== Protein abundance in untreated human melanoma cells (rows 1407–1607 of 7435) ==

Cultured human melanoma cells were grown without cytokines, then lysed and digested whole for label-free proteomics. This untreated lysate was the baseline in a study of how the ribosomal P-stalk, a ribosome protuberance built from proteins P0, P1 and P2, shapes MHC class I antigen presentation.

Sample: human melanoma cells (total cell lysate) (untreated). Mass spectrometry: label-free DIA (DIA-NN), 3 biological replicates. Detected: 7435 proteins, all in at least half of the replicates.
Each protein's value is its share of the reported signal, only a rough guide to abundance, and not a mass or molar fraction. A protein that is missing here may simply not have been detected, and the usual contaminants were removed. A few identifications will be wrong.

Rank,Gene name,Description,Share (ppm)
1407,EEFSEC,Selenocysteine-specific elongation factor,92
1408,HSPA4L,Heat shock 70 kDa protein 4L,92
1409,SLIRP,"SRA stem-loop-interacting RNA-binding protein, mitochondrial",92
1410,HDAC2,Histone deacetylase 2,92
1411,ANKRD28,Serine/threonine-protein phosphatase 6 regulatory ankyrin repeat subunit A,92
1412,CTBS,Di-N-acetylchitobiase,92
1413,DNPEP,Aspartyl aminopeptidase,92
1414,CNPY4,Protein canopy homolog 4,92
1415,SCRIB,Protein scribble homolog,91
1416,CLN5,Bis(monoacylglycero)phosphate synthase CLN5,91
1417,SMAP,Small acidic protein,91
1418,SCAMP3,Secretory carrier-associated membrane protein 3,91
1419,RCN2,Reticulocalbin-2,91
1420,MAPRE3,Microtubule-associated protein RP/EB family member 3,91
1421,LIMS1,LIM and senescent cell antigen-like-containing domain protein 1,91
1422,GSTM1,Glutathione S-transferase Mu 1,91
1423,KDM3B,Lysine-specific demethylase 3B,91
1424,EIF2B2,Translation initiation factor eIF2B subunit beta,91
1425,SPR,Sepiapterin reductase,91
1426,JPT2,Jupiter microtubule associated homolog 2,91
1427,AKAP12,A-kinase anchor protein 12,91
1428,MYLK,"Myosin light chain kinase, smooth muscle",91
1429,UCK2,Uridine-cytidine kinase 2,91
1430,BOP1,Ribosome biogenesis protein BOP1,91
1431,CPSF7,Cleavage and polyadenylation specificity factor subunit 7,90
1432,DCXR,L-xylulose reductase,90
1433,LSM4,U6 snRNA-associated Sm-like protein LSm4,90
1434,SEPTIN8,Septin-8,90
1435,VAPA,Vesicle-associated membrane protein-associated protein A,90
1436,SMARCA4,SWI/SNF-related matrix-associated actin-dependent regulator of chromatin subfamily A member 4,90
1437,USP48,Ubiquitin carboxyl-terminal hydrolase 48,90
1438,TUBB2A/TUBB2B,Tubulin beta-2A chain,90
1439,STUB1,E3 ubiquitin-protein ligase CHIP,90
1440,HIBCH,"3-hydroxyisobutyryl-CoA hydrolase, mitochondrial",90
1441,RAB38,Ras-related protein Rab-38,89
1442,NCKAP1,Nck-associated protein 1,89
1443,EXOSC5,Exosome complex component RRP46,89
1444,GCC2,GRIP and coiled-coil domain-containing protein 2,89
1445,RRBP1,Ribosome-binding protein 1,89
1446,NECAP2,Adaptin ear-binding coat-associated protein 2,89
1447,MYO5B/MYO5A,Unconventional myosin-Vb,89
1448,COG6,Conserved oligomeric Golgi complex subunit 6,89
1449,PITHD1,PITH domain-containing protein 1,89
1450,DCK,Deoxycytidine kinase,89
1451,TRMT2A,tRNA (uracil-5-)-methyltransferase homolog A,89
1452,ENSA,Alpha-endosulfine,89
1453,MAPKAPK5,MAP kinase-activated protein kinase 5,88
1454,DHCR24,Delta(24)-sterol reductase,88
1455,UBR5,E3 ubiquitin-protein ligase UBR5,88
1456,ASPSCR1,Tether containing UBX domain for GLUT4,88
1457,PGM3,Phosphoacetylglucosamine mutase,88
1458,GUSB,Beta-glucuronidase,88
1459,HM13,Signal peptide peptidase,88
1460,NUP98,Nuclear pore complex protein Nup98-Nup96,88
1461,CIAPIN1,Anamorsin,87
1462,SUCLG1,"Succinate--CoA ligase [ADP/GDP-forming] subunit alpha, mitochondrial",87
1463,RFC5,Replication factor C subunit 5,87
1464,ATP6V1D,V-type proton ATPase subunit D,87
1465,UBE2A,Ubiquitin-conjugating enzyme E2 A,87
1466,SHMT1,"Serine hydroxymethyltransferase, cytosolic",87
1467,CCDC43,Coiled-coil domain-containing protein 43,87
1468,CAST,Calpastatin,87
1469,MAGEA4,Melanoma-associated antigen 4,87
1470,TBC1D10A,TBC1 domain family member 10A,87
1471,GNL1,Guanine nucleotide-binding protein-like 1,87
1472,LONP1,"Lon protease homolog, mitochondrial",87
1473,CFL2,Cofilin-2,87
1474,ELP2,Elongator complex protein 2,87
1475,STRN4,Striatin-4,87
1476,CMTR1,Cap-specific mRNA (nucleoside-2'-O-)-methyltransferase 1,87
1477,EXOC1,Exocyst complex component 1,87
1478,UVRAG,UV radiation resistance-associated gene protein,87
1479,UBE2O,(E3-independent) E2 ubiquitin-conjugating enzyme,86
1480,TM7SF3,Transmembrane 7 superfamily member 3,86
1481,FHOD1,FH1/FH2 domain-containing protein 1,86
1482,PIAS4,E3 SUMO-protein ligase PIAS4,86
1483,LUC7L2,Putative RNA-binding protein Luc7-like 2,86
1484,SRSF1,Serine/arginine-rich splicing factor 1,86
1485,RPS27,Small ribosomal subunit protein eS27,86
1486,RELA,Transcription factor p65,86
1487,TOP1,DNA topoisomerase 1,86
1488,GTF2F2,General transcription factor IIF subunit 2,86
1489,VPS18,Vacuolar protein sorting-associated protein 18 homolog,86
1490,MAP2K3,Dual specificity mitogen-activated protein kinase kinase 3,86
1491,KIF3A,Kinesin-like protein KIF3A,86
1492,THOP1,Thimet oligopeptidase,86
1493,ECHS1,"Enoyl-CoA hydratase, mitochondrial",86
1494,RENBP,N-acylglucosamine 2-epimerase,86
1495,PBK,Lymphokine-activated killer T-cell-originated protein kinase,86
1496,DNM2,Dynamin-2,86
1497,ILK,Scaffold protein ILK,85
1498,BROX,BRO1 domain-containing protein BROX,85
1499,RPS15,Small ribosomal subunit protein uS19,85
1500,GOLGA3,Golgin subfamily A member 3,85
1501,EMG1,Ribosomal RNA small subunit methyltransferase NEP1,85
1502,BAX,Apoptosis regulator BAX,85
1503,POLR1D,DNA-directed RNA polymerases I and III subunit RPAC2,85
1504,NUP214,Nuclear pore complex protein Nup214,85
1505,LARP1,La-related protein 1,85
1506,SEPHS1,"Selenide, water dikinase 1",85
1507,PLAA,Phospholipase A-2-activating protein,85
1508,FAM91A1,Protein FAM91A1,85
1509,CD47,Leukocyte surface antigen CD47,85
1510,FUBP3,Far upstream element-binding protein 3,85
1511,EIF1AX,"Eukaryotic translation initiation factor 1A, X-chromosomal",85
1512,IPO8,Importin-8,85
1513,KPNA3/KPNA4,Importin subunit alpha-4,85
1514,WDR5,WD repeat-containing protein 5,85
1515,NSF,Vesicle-fusing ATPase,85
1516,ZNF706,Zinc finger protein 706,85
1517,RAB3GAP2,Rab3 GTPase-activating protein non-catalytic subunit,85
1518,PSME4,Proteasome activator complex subunit 4,84
1519,EXOSC6,Exosome complex component MTR3,84
1520,CPNE1,Copine-1,84
1521,MPST,3-mercaptopyruvate sulfurtransferase,84
1522,PTPN1,Tyrosine-protein phosphatase non-receptor type 1,84
1523,LIG1,DNA ligase 1,84
1524,NUP54,Nucleoporin p54,84
1525,DOCK10,Dedicator of cytokinesis protein 10,84
1526,EXOC3,Exocyst complex component 3,84
1527,DNAAF5,Dynein axonemal assembly factor 5,84
1528,WBP2,WW domain-binding protein 2,84
1529,TSR1,Pre-rRNA-processing protein TSR1 homolog,84
1530,EXOC2,Exocyst complex component 2,83
1531,DYNLT3,Dynein light chain Tctex-type 3,83
1532,PPP4C,Serine/threonine-protein phosphatase 4 catalytic subunit,83
1533,PSMG2,Proteasome assembly chaperone 2,83
1534,PMPCB,Mitochondrial-processing peptidase subunit beta,83
1535,NHERF1,Na(+)/H(+) exchange regulatory cofactor NHE-RF1,83
1536,ATP2A1/ATP2A2,Sarcoplasmic/endoplasmic reticulum calcium ATPase 1,83
1537,TMEM106B,Transmembrane protein 106B,83
1538,YBX3,Y-box-binding protein 3,83
1539,SAMHD1,Deoxynucleoside triphosphate triphosphohydrolase SAMHD1,83
1540,LRCH1,Leucine-rich repeat and calponin homology domain-containing protein 1,83
1541,EIF4A2,Eukaryotic initiation factor 4A-II,83
1542,PRKAR2A,cAMP-dependent protein kinase type II-alpha regulatory subunit,83
1543,NUP107,Nuclear pore complex protein Nup107,83
1544,USP39,Ubiquitin carboxyl-terminal hydrolase 39,82
1545,KPNA4,Importin subunit alpha-3,82
1546,MAGEB2,Melanoma-associated antigen B2,82
1547,SMARCC2,SWI/SNF complex subunit SMARCC2,82
1548,ACP2,Lysosomal acid phosphatase,82
1549,UBIAD1,UbiA prenyltransferase domain-containing protein 1,82
1550,PRDX2,Peroxiredoxin-2,82
1551,SNRNP40,U5 small nuclear ribonucleoprotein 40 kDa protein,82
1552,VPS51,Vacuolar protein sorting-associated protein 51 homolog,82
1553,APOL2,Apolipoprotein L2,82
1554,SNRPC,U1 small nuclear ribonucleoprotein C,82
1555,KRT8,"Keratin, type II cytoskeletal 8",82
1556,RAVER1,Ribonucleoprotein PTB-binding 1,82
1557,ITPK1,Inositol-tetrakisphosphate 1-kinase,82
1558,UBL5,Ubiquitin-like protein 5,82
1559,MYO18A,Unconventional myosin-XVIIIa,82
1560,MVB12A,Multivesicular body subunit 12A,81
1561,MRE11,Double-strand break repair protein MRE11,81
1562,PUS1,Pseudouridylate synthase 1 homolog,81
1563,CASP8,Caspase-8,81
1564,TBL1X/TBL1XR1,F-box-like/WD repeat-containing protein TBL1X,81
1565,SCD,Stearoyl-CoA desaturase,81
1566,SRI,Sorcin,81
1567,TUBGCP2,Gamma-tubulin complex component 2,81
1568,CCS,Copper chaperone for superoxide dismutase,81
1569,LMAN1,Protein ERGIC-53,81
1570,VPS33A,Vacuolar protein sorting-associated protein 33A,81
1571,RB1,Retinoblastoma-associated protein,80
1572,CDK11B/CDK11A,Cyclin-dependent kinase 11B,80
1573,GRN,Progranulin,80
1574,CGGBP1,CGG triplet repeat-binding protein 1,80
1575,AKR1B10,Aldo-keto reductase family 1 member B10,80
1576,PIN4,Peptidyl-prolyl cis-trans isomerase NIMA-interacting 4,80
1577,PPT2,Lysosomal thioesterase PPT2,80
1578,MCCC2,"Methylcrotonoyl-CoA carboxylase beta chain, mitochondrial",80
1579,NEK7,Serine/threonine-protein kinase Nek7,79
1580,BCCIP,BRCA2 and CDKN1A-interacting protein,79
1581,GNAI3,Guanine nucleotide-binding protein G(i) subunit alpha-3,79
1582,ELAVL1,ELAV-like protein 1,79
1583,MARCKS,Myristoylated alanine-rich C-kinase substrate,79
1584,CAND2/CAND1,Cullin-associated NEDD8-dissociated protein 2,79
1585,MTREX,Exosome RNA helicase MTR4,79
1586,COMT,Catechol O-methyltransferase,79
1587,TYMS,Thymidylate synthase,79
1588,TSFM,"Elongation factor Ts, mitochondrial",79
1589,RABIF,Guanine nucleotide exchange factor MSS4,79
1590,C11orf68,UPF0696 protein C11orf68,79
1591,TRADD,Tumor necrosis factor receptor type 1-associated DEATH domain protein,79
1592,ACADM,"Medium-chain specific acyl-CoA dehydrogenase, mitochondrial",79
1593,PURA,Transcriptional activator protein Pur-alpha,79
1594,MMS19,MMS19 nucleotide excision repair protein homolog,79
1595,NELFE,Negative elongation factor E,79
1596,PHAX,Phosphorylated adapter RNA export protein,78
1597,APPL1,DCC-interacting protein 13-alpha,78
1598,CHMP1B,Charged multivesicular body protein 1b,78
1599,NAT10,RNA cytidine acetyltransferase,78
1600,ZNF622,Cytoplasmic 60S subunit biogenesis factor ZNF622,78
1601,PEX11B,Peroxisomal membrane protein 11B,78
1602,TSG101,Tumor susceptibility gene 101 protein,78
1603,NELFA,Negative elongation factor A,78
1604,HADHB,"Trifunctional enzyme subunit beta, mitochondrial",78
1605,UFM1,Ubiquitin-fold modifier 1,78
1606,TRAPPC4,Trafficking protein particle complex subunit 4,78
1607,TMOD3,Tropomodulin-3,78